Bordetella pertussis BP2661 – Exported protein

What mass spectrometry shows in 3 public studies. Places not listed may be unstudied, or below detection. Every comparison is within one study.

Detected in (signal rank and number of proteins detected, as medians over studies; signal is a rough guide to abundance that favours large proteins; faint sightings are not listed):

* cultured cells; rank 830 of 1900 (2 studies, 630 to 1000)

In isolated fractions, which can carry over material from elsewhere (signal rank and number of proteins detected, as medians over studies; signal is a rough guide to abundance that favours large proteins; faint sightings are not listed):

* cultured cells, culture medium; rank 180 of 710 (1 study)

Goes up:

* hfq deletion vs wild type, both in iron-replete medium — Bordetella pertussis Tohama I cultured in Steiner-Scholte medium — 4.8-fold (n=4)
* JN1 rplN 5'-UTR mutant vs wild type — TCA-precipitated culture supernatant of Bordetella pertussis Tohama I grown in Stainer-Scholte medium — 1.8-fold (n=3)

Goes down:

* hfq deletion vs wild type, both in iron-depleted medium — Bordetella pertussis Tohama I cultured in Steiner-Scholte medium — quantified only in WT iron-depleted (n=4)
* iron-depleted vs iron-replete medium, wild type — Bordetella pertussis Tohama I cultured in Steiner-Scholte medium — 2.4-fold (n=4)
* iron-depleted vs iron-replete medium, hfq mutant — Bordetella pertussis Tohama I cultured in Steiner-Scholte medium — quantified only in hfq mutant iron-replete (n=4)